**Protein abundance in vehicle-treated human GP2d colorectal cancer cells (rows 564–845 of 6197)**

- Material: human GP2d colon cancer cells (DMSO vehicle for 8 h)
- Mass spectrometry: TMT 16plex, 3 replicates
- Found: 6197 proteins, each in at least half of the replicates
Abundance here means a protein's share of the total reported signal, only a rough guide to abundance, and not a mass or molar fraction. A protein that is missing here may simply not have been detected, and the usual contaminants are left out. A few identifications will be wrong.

rank	gene	accession	protein	amount (ppm)
564	CLIC1	O00299	Chloride intracellular channel protein 1	410
565	HADHB	P55084	Trifunctional enzyme subunit beta, mitochondrial	410
566	ATP1B1	P05026	Sodium/potassium-transporting ATPase subunit beta-1	410
567	PAPSS2	O95340	Bifunctional 3'-phosphoadenosine 5'-phosphosulfate synthase 2	410
568	NCKAP1	Q9Y2A7	Nck-associated protein 1	410
569	PTGES3	Q15185	Prostaglandin E synthase 3	410
570	OXCT1	P55809	Succinyl-CoA:3-ketoacid coenzyme A transferase 1, mitochondrial	410
571	TXNRD1	Q16881	Thioredoxin reductase 1, cytoplasmic	410
572	BZW1	Q7L1Q6	eIF5-mimic protein 2	410
573	TPD52	P55327	Tumor protein D52	410
574	MYO6	Q9UM54	Unconventional myosin-VI	410
575	EIF2S2	P20042	Eukaryotic translation initiation factor 2 subunit 2	400
576	ALDH9A1	P49189	4-trimethylaminobutyraldehyde dehydrogenase	400
577	DIS3	Q9Y2L1	Exosome complex exonuclease RRP44	400
578	NUP98	P52948	Nuclear pore complex protein Nup98-Nup96	400
579	PITRM1	Q5JRX3	Presequence protease, mitochondrial	400
580	DKC1	O60832	H/ACA ribonucleoprotein complex subunit DKC1	400
581	ACTR2	P61160	Actin-related protein 2	400
582	RSL1D1	O76021	Ribosomal L1 domain-containing protein 1	400
583	EIF1AX/EIF1AY	P47813	Eukaryotic translation initiation factor 1A, X-chromosomal	400
584	PSAT1	Q9Y617	Phosphoserine aminotransferase	400
585	EIF3H	O15372	Eukaryotic translation initiation factor 3 subunit H	400
586	BAZ1B	Q9UIG0	Tyrosine-protein kinase BAZ1B	400
587	GLUD1/GLUD2	P00367	Glutamate dehydrogenase 1, mitochondrial	390
588	CDV3	Q9UKY7	Protein CDV3 homolog	390
589	ACAD9	Q9H845	Complex I assembly factor ACAD9, mitochondrial	390
590	RPS8	P62241	Small ribosomal subunit protein eS8	390
591	DEK	P35659	Protein DEK	390
592	UQCRC2	P22695	Cytochrome b-c1 complex subunit 2, mitochondrial	390
593	NDUFS1	P28331	NADH-ubiquinone oxidoreductase 75 kDa subunit, mitochondrial	390
594	SYAP1	Q96A49	Synapse-associated protein 1	390
595	GLO1	Q04760	Lactoylglutathione lyase	390
596	NMT1	P30419	Glycylpeptide N-tetradecanoyltransferase 1	390
597	LASP1	Q14847	LIM and SH3 domain protein 1	390
598	ALDH1L1	O75891	Cytosolic 10-formyltetrahydrofolate dehydrogenase	390
599	MYO1D	O94832	Unconventional myosin-Id	390
600	H3-3A	P84243	Histone H3.3	390
601	U2AF2	P26368	Splicing factor U2AF 65 kDa subunit	390
602	RAB10	P61026	Ras-related protein Rab-10	390
603	MAPK1	P28482	Mitogen-activated protein kinase 1	390
604	CYFIP1	Q7L576	Cytoplasmic FMR1-interacting protein 1	390
605	FDPS	P14324	Farnesyl pyrophosphate synthase	380
606	VPS26A	O75436	Vacuolar protein sorting-associated protein 26A	380
607	CTNNB1	P35222	Catenin beta-1	380
608	H1-5	P16401	Histone H1.5	380
609	CHORDC1	Q9UHD1	Cysteine and histidine-rich domain-containing protein 1	380
610	RPL18A	Q02543	Large ribosomal subunit protein eL20	380
611	SARS1	P49591	Serine--tRNA ligase, cytoplasmic	380
612	ACTR3	P61158	Actin-related protein 3	380
613	YBX1	P67809	Y-box-binding protein 1	380
614	BCLAF1	Q9NYF8	Bcl-2-associated transcription factor 1	380
615	PDXDC1	Q6P996	Pyridoxal-dependent decarboxylase domain-containing protein 1	380
616	P4HA1	P13674	Prolyl 4-hydroxylase subunit alpha-1	380
617	FUS	P35637	RNA-binding protein FUS	380
618	ADH5	P11766	Alcohol dehydrogenase class-3	380
619	SDHA	P31040	Succinate dehydrogenase [ubiquinone] flavoprotein subunit, mitochondrial	380
620	NUP214	P35658	Nuclear pore complex protein Nup214	380
621	SERPINB6	P35237	Serpin B6	380
622	FUBP1	Q96AE4	Far upstream element-binding protein 1	380
623	RPL30	P62888	Large ribosomal subunit protein eL30	380
624	COX4I1	P13073	Cytochrome c oxidase subunit 4 isoform 1, mitochondrial	380
625	SRPK1	Q96SB4	SRSF protein kinase 1	380
626	UBA2	Q9UBT2	SUMO-activating enzyme subunit 2	380
627	POLR2A	P24928	DNA-directed RNA polymerase II subunit RPB1	380
628	ALDH4A1	P30038	Delta-1-pyrroline-5-carboxylate dehydrogenase, mitochondrial	370
629	ABCE1	P61221	ATP-binding cassette sub-family E member 1	370
630	RAB7A	P51149	Ras-related protein Rab-7a	370
631	CRYBG1	Q9Y4K1	Beta/gamma crystallin domain-containing protein 1	370
632	RPL15	P61313	Large ribosomal subunit protein eL15	370
633	FANCI	Q9NVI1	Fanconi anemia group I protein	370
634	STAU1	O95793	Double-stranded RNA-binding protein Staufen homolog 1	370
635	YLPM1	P49750	YLP motif-containing protein 1	370
636	UNC45A	Q9H3U1	Protein unc-45 homolog A	370
637	SLC25A3	Q00325	Solute carrier family 25 member 3	370
638	PNN	Q9H307	Pinin	370
639	BIRC6	Q9NR09	Dual E2 ubiquitin-conjugating enzyme/E3 ubiquitin-protein ligase BIRC6	370
640	HP1BP3	Q5SSJ5	Heterochromatin protein 1-binding protein 3	370
641	DDX42	Q86XP3	ATP-dependent RNA helicase DDX42	370
642	GEMIN5	Q8TEQ6	Gem-associated protein 5	370
643	ABCF2	Q9UG63	ATP-binding cassette sub-family F member 2	370
644	FLII	Q13045	Protein flightless-1 homolog	370
645	RPS18	P62269	Small ribosomal subunit protein uS13	370
646	FXR1	P51114	RNA-binding protein FXR1	370
647	EIF3E	P60228	Eukaryotic translation initiation factor 3 subunit E	370
648	ARHGDIA	P52565	Rho GDP-dissociation inhibitor 1	370
649	G3BP1	Q13283	Ras GTPase-activating protein-binding protein 1	370
650	GSR	P00390	Glutathione reductase, mitochondrial	370
651	EIF2S1	P05198	Eukaryotic translation initiation factor 2 subunit 1	370
652	AP3D1	O14617	AP-3 complex subunit delta-1	370
653	NUP133	Q8WUM0	Nuclear pore complex protein Nup133	360
654	PRKAR2A	P13861	cAMP-dependent protein kinase type II-alpha regulatory subunit	360
655	PRKCSH	P14314	Glucosidase 2 subunit beta	360
656	USP24	Q9UPU5	Ubiquitin carboxyl-terminal hydrolase 24	360
657	PRPF3	O43395	U4/U6 small nuclear ribonucleoprotein Prp3	360
658	CKB	P12277	Creatine kinase B-type	360
659	TARDBP	Q13148	TAR DNA-binding protein 43	360
660	ACIN1	Q9UKV3	Apoptotic chromatin condensation inducer in the nucleus	360
661	RPL10	P27635	Large ribosomal subunit protein uL16	360
662	SUGT1	Q9Y2Z0	Protein SGT1 homolog	360
663	ETFA	P13804	Electron transfer flavoprotein subunit alpha, mitochondrial	360
664	UQCRC1	P31930	Cytochrome b-c1 complex subunit 1, mitochondrial	360
665	RPS5	P46782	Small ribosomal subunit protein uS7	360
666	FDFT1	P37268	Squalene synthase	360
667	RIF1	Q5UIP0	Telomere-associated protein RIF1	350
668	ACADM	P11310	Medium-chain specific acyl-CoA dehydrogenase, mitochondrial	350
669	ANXA4	P09525	Annexin A4	350
670	POLR2B	P30876	DNA-directed RNA polymerase II subunit RPB2	350
671	DNAJB1	P25685	DnaJ homolog subfamily B member 1	350
672	EIF3I	Q13347	Eukaryotic translation initiation factor 3 subunit I	350
673	USP10	Q14694	Ubiquitin carboxyl-terminal hydrolase 10	350
674	CAPZA1	P52907	F-actin-capping protein subunit alpha-1	350
675	GFM1	Q96RP9	Elongation factor G, mitochondrial	350
676	SCRIB	Q14160	Protein scribble homolog	350
677	PDAP1	Q13442	28 kDa heat- and acid-stable phosphoprotein	350
678	MAT2A	P31153	S-adenosylmethionine synthase isoform type-2	350
679	PLIN3	O60664	Perilipin-3	350
680	PPM1G	O15355	Protein phosphatase 1G	350
681	MTHFD1L	Q6UB35	Monofunctional C1-tetrahydrofolate synthase, mitochondrial	350
682	MIF	P14174	Macrophage migration inhibitory factor	350
683	ITPR3	Q14573	Inositol 1,4,5-trisphosphate-gated calcium channel ITPR3	350
684	CUL3	Q13618	Cullin-3	350
685	HMGB2	P26583	High mobility group protein B2	350
686	CBR1	P16152	Carbonyl reductase [NADPH] 1	350
687	CPNE3	O75131	Copine-3	350
688	PSIP1	O75475	PC4 and SFRS1-interacting protein	350
689	ATP6V1A	P38606	V-type proton ATPase catalytic subunit A	350
690	ACSL3	O95573	Fatty acid CoA ligase Acsl3	350
691	RBM25	P49756	RNA-binding protein 25	350
692	PLCB3	Q01970	1-phosphatidylinositol 4,5-bisphosphate phosphodiesterase beta-3	350
693	ADSS2	P30520	Adenylosuccinate synthetase isozyme 2	350
694	PSMA6	P60900	Proteasome subunit alpha type-6	350
695	RBBP4	Q09028	Histone-binding protein RBBP4	350
696	PDHA1	P08559	Pyruvate dehydrogenase E1 component subunit alpha, somatic form, mitochondrial	340
697	PADI2	Q9Y2J8	Protein-arginine deiminase type-2	340
698	RBM26	Q5T8P6	RNA-binding protein 26	340
699	PAK2	Q13177	Serine/threonine-protein kinase PAK 2	340
700	DHCR24	Q15392	Delta(24)-sterol reductase	340
701	GGCT	O75223	Gamma-glutamylcyclotransferase	340
702	LRRFIP1	Q32MZ4	Leucine-rich repeat flightless-interacting protein 1	340
703	NUP153	P49790	Nuclear pore complex protein Nup153	340
704	PPIF	P30405	Peptidyl-prolyl cis-trans isomerase F, mitochondrial	340
705	PSMB7	Q99436	Proteasome subunit beta type-7	340
706	YWHAG	P61981	14-3-3 protein gamma	340
707	EIF2S3/EIF2S3B	P41091	Eukaryotic translation initiation factor 2 subunit 3	340
708	PSMA3	P25788	Proteasome subunit alpha type-3	340
709	ATP5F1C	P36542	ATP synthase F(1) complex subunit gamma, mitochondrial	340
710	CUL2	Q13617	Cullin-2	340
711	NCAPD2	Q15021	Condensin complex subunit 1	340
712	RAB14	P61106	Ras-related protein Rab-14	340
713	EIF3D	O15371	Eukaryotic translation initiation factor 3 subunit D	340
714	XRN2	Q9H0D6	5'-3' exoribonuclease 2	340
715	UGP2	Q16851	UTP--glucose-1-phosphate uridylyltransferase	340
716	ACO1	P21399	Cytoplasmic aconitate hydratase	340
717	GSPT1	P15170	Eukaryotic peptide chain release factor GTP-binding subunit ERF3A	340
718	TBCA	O75347	Tubulin-specific chaperone A	340
719	DDX27	Q96GQ7	Probable ATP-dependent RNA helicase DDX27	340
720	CLPX	O76031	ATP-dependent clpX-like chaperone, mitochondrial	330
721	HNRNPDL	O14979	Heterogeneous nuclear ribonucleoprotein D-like	330
722	SORD	Q00796	Sorbitol dehydrogenase	330
723	AP3B1	O00203	AP-3 complex subunit beta-1	330
724	EIF3J	O75822	Eukaryotic translation initiation factor 3 subunit J	330
725	CLIC4	Q9Y696	Chloride intracellular channel protein 4	330
726	CCDC6	Q16204	Coiled-coil domain-containing protein 6	330
727	CAPNS1	P04632	Calpain small subunit 1	330
728	USP15	Q9Y4E8	Ubiquitin carboxyl-terminal hydrolase 15	330
729	S100A11	P31949	Protein S100-A11	330
730	TRIM25	Q14258	E3 ubiquitin/ISG15 ligase TRIM25	330
731	RAB11B	Q15907	Ras-related protein Rab-11B	330
732	NUP210	Q8TEM1	Nuclear pore membrane glycoprotein 210	330
733	CKMT1A	P12532	Creatine kinase U-type, mitochondrial	330
734	UFL1	O94874	E3 UFM1-protein ligase 1	330
735	AP2B1	P63010	AP-2 complex subunit beta	330
736	PSMA4	P25789	Proteasome subunit alpha type-4	330
737	PITPNB	P48739	Phosphatidylinositol transfer protein beta isoform	330
738	CORO1C	Q9ULV4	Coronin-1C	330
739	PARP4	Q9UKK3	Protein mono-ADP-ribosyltransferase PARP4	330
740	CTPS1	P17812	CTP synthase 1	330
741	ABCF1	Q8NE71	ATP-binding cassette sub-family F member 1	330
742	PCYOX1	Q9UHG3	Prenylcysteine oxidase 1	330
743	NNT	Q13423	NAD(P) transhydrogenase, mitochondrial	330
744	RBM14	Q96PK6	RNA-binding protein 14	330
745	POLR1A	O95602	DNA-directed RNA polymerase I subunit RPA1	330
746	EDF1	O60869	Endothelial differentiation-related factor 1	330
747	UMPS	P11172	Uridine 5'-monophosphate synthase	320
748	MYH10	P35580	Myosin-10	320
749	TMOD3	Q9NYL9	Tropomodulin-3	320
750	MAPRE1	Q15691	Microtubule-associated protein RP/EB family member 1	320
751	SRP14	P37108	Signal recognition particle 14 kDa protein	320
752	RAB8A	P61006	Ras-related protein Rab-8A	320
753	GNL3	Q9BVP2	Guanine nucleotide-binding protein-like 3	320
754	COMT	P21964	Catechol O-methyltransferase	320
755	RRP1B	Q14684	Ribosomal RNA processing protein 1 homolog B	320
756	ACOT7	O00154	Cytosolic acyl coenzyme A thioester hydrolase	320
757	HNRNPA0	Q13151	Heterogeneous nuclear ribonucleoprotein A0	320
758	PLXNB2	O15031	Plexin-B2	320
759	SRP68	Q9UHB9	Signal recognition particle subunit SRP68	320
760	RBM28	Q9NW13	RNA-binding protein 28	320
761	HCFC1	P51610	Host cell factor 1	320
762	TTLL12	Q14166	Tubulin--tyrosine ligase-like protein 12	320
763	EIF3G	O75821	Eukaryotic translation initiation factor 3 subunit G	320
764	ESYT1	Q9BSJ8	Extended synaptotagmin-1	320
765	KNTC1	P50748	Kinetochore-associated protein 1	320
766	HK2	P52789	Hexokinase-2	320
767	RCC1	P18754	Regulator of chromosome condensation	320
768	PYGL	P06737	Glycogen phosphorylase, liver form	320
769	ALDH7A1	P49419	Alpha-aminoadipic semialdehyde dehydrogenase	320
770	OGDH	Q02218	2-oxoglutarate dehydrogenase complex component E1	320
771	PSMD6	Q15008	26S proteasome non-ATPase regulatory subunit 6	320
772	GATD3	P0DPI2	Glutamine amidotransferase-like class 1 domain-containing protein 3, mitochondrial	320
773	SEPTIN9	Q9UHD8	Septin-9	320
774	SRSF3	P84103	Serine/arginine-rich splicing factor 3	320
775	AGR2	O95994	Anterior gradient protein 2 homolog	320
776	UBAP2L	Q14157	Ubiquitin-associated protein 2-like	320
777	ATXN2L	Q8WWM7	Ataxin-2-like protein	310
778	RPS16	P62249	Small ribosomal subunit protein uS9	310
779	PAPSS1	O43252	Bifunctional 3'-phosphoadenosine 5'-phosphosulfate synthase 1	310
780	GOLIM4	O00461	Golgi integral membrane protein 4	310
781	CAPZA2	P47755	F-actin-capping protein subunit alpha-2	310
782	GALNT2	Q10471	Polypeptide N-acetylgalactosaminyltransferase 2	310
783	PPA2	Q9H2U2	Inorganic pyrophosphatase 2, mitochondrial	310
784	ADK	P55263	Adenosine kinase	310
785	RPS15A	P62244	Small ribosomal subunit protein uS8	310
786	NUP50	Q9UKX7	Nuclear pore complex protein Nup50	310
787	DRG1	Q9Y295	Developmentally-regulated GTP-binding protein 1	310
788	GYS1	P13807	Glycogen [starch] synthase, muscle	310
789	BANF1	O75531	Barrier-to-autointegration factor	310
790	CALU	O43852	Calumenin	310
791	RPS10/RPS10P5	P46783	Small ribosomal subunit protein eS10	310
792	SEPTIN7	Q16181	Septin-7	310
793	RALY	Q9UKM9	RNA-binding protein Raly	310
794	ATP5PB	P24539	ATP synthase peripheral stalk subunit b, mitochondrial	310
795	RPS21	P63220	Small ribosomal subunit protein eS21	310
796	CPT2	P23786	Carnitine O-palmitoyltransferase 2, mitochondrial	310
797	PPP1CC	P36873	Serine/threonine-protein phosphatase PP1-gamma catalytic subunit	310
798	RPL26	P61254	Large ribosomal subunit protein uL24	310
799	SDF4	Q9BRK5	45 kDa calcium-binding protein	310
800	RPL35A	P18077	Large ribosomal subunit protein eL33	310
801	UBA6	A0AVT1	Ubiquitin-like modifier-activating enzyme 6	310
802	MTA2	O94776	Metastasis-associated protein MTA2	310
803	RAB6A	P20340	Ras-related protein Rab-6A	310
804	VAPA	Q9P0L0	Vesicle-associated membrane protein-associated protein A	310
805	SUPT6H	Q7KZ85	Transcription elongation factor SPT6	310
806	SUPT5H	O00267	Transcription elongation factor SPT5	310
807	NANS	Q9NR45	N-acetylneuraminate-9-phosphate synthase	310
808	MCCC2	Q9HCC0	Methylcrotonoyl-CoA carboxylase beta chain, mitochondrial	310
809	MTPAP	Q9NVV4	Poly(A) RNA polymerase, mitochondrial	310
810	HARS1	P12081	Histidine--tRNA ligase, cytoplasmic	310
811	THOC2	Q8NI27	THO complex subunit 2	310
812	GNPDA1	P46926	Glucosamine-6-phosphate deaminase 1	300
813	PDLIM1	O00151	PDZ and LIM domain protein 1	300
814	PTK7	Q13308	Inactive tyrosine-protein kinase 7	300
815	SUCLA2	Q9P2R7	Succinate--CoA ligase [ADP-forming] subunit beta, mitochondrial	300
816	DNAJC8	O75937	DnaJ homolog subfamily C member 8	300
817	FANCD2	Q9BXW9	Fanconi anemia group D2 protein	300
818	PPP4R3A	Q6IN85	Serine/threonine-protein phosphatase 4 regulatory subunit 3A	300
819	ADAR	P55265	Double-stranded RNA-specific adenosine deaminase	300
820	DDOST	P39656	Dolichyl-diphosphooligosaccharide--protein glycosyltransferase 48 kDa subunit	300
821	ZW10	O43264	Centromere/kinetochore protein zw10 homolog	300
822	EPHB3	P54753	Ephrin type-B receptor 3	300
823	LYAR	Q9NX58	Cell growth-regulating nucleolar protein	300
824	GRPEL1	Q9HAV7	GrpE protein homolog 1, mitochondrial	300
825	XPNPEP1	Q9NQW7	Xaa-Pro aminopeptidase 1	300
826	PSMD5	Q16401	26S proteasome non-ATPase regulatory subunit 5	300
827	UTP14A	Q9BVJ6	U3 small nucleolar RNA-associated protein 14 homolog A	300
828	USO1	O60763	General vesicular transport factor p115	300
829	DDX6	P26196	Probable ATP-dependent RNA helicase DDX6	300
830	TNPO1	Q92973	Transportin-1	300
831	CHCHD3	Q9NX63	MICOS complex subunit MIC19	300
832	DDX54	Q8TDD1	ATP-dependent RNA helicase DDX54	300
833	EPB41	P11171	Protein 4.1	300
834	DDX24	Q9GZR7	ATP-dependent RNA helicase DDX24	300
835	TWF1	Q12792	Twinfilin-1	300
836	BSG	P35613	Basigin	300
837	PSME2	Q9UL46	Proteasome activator complex subunit 2	300
838	SYMPK	Q92797	Symplekin	300
839	SDHB	P21912	Succinate dehydrogenase [ubiquinone] iron-sulfur subunit, mitochondrial	300
840	EPHA2	P29317	Ephrin type-A receptor 2	300
841	NUP155	O75694	Nuclear pore complex protein Nup155	300
842	RPS12	P25398	Small ribosomal subunit protein eS12	290
843	ARPC4	P59998	Actin-related protein 2/3 complex subunit 4	290
844	PES1	O00541	Pescadillo homolog	290
845	SKP1	P63208	S-phase kinase-associated protein 1	290